# Homo sapiens HDGFL1 (Hepatoma-derived growth factor-like protein 1)

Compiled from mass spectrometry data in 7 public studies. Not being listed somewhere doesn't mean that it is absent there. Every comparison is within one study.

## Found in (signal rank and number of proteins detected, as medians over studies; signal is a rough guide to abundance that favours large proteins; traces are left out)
testis | rank 1600 of 3900 (2 studies, 910 to 2200)
hCMEC/D3 cells | rank 1400 of 3200 (1 study)
trophectoderm-like cells | rank 4200 of 8600 (1 study)
mobilized peripheral blood CD34+ cells | rank 4600 of 8300 (1 study)

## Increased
chromatin-enriched fraction of human H9 naive pluripotent stem cells | DNMT3L knockout vs wild type | 5.2× (n=3)
human SKOV3-IP1 ovarian cancer cells | 500 nM decitabine vs untreated | quantified only in decitabine (n=3)

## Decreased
formalin-fixed paraffin-embedded testis biopsies from men with azoospermia | Sertoli cell only syndrome vs obstructive azoospermia with normal spermatogenesis | 1.5× (n=9)